LRRC2 Leucine-rich repeat-containing protein 2, Homo sapiens [Q9BYS8]

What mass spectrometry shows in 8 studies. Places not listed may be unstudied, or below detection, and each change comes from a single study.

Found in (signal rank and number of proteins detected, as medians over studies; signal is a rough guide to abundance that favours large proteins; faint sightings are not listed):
  soleus muscle [no. 1600 of 3600 (1 study)]
  skeletal muscle [no. 1600 of 3200 (5 studies, 960 to 3000)]
  skeletal muscle fibers [no. 1400 of 2200 (2 studies, 1300 to 1400)]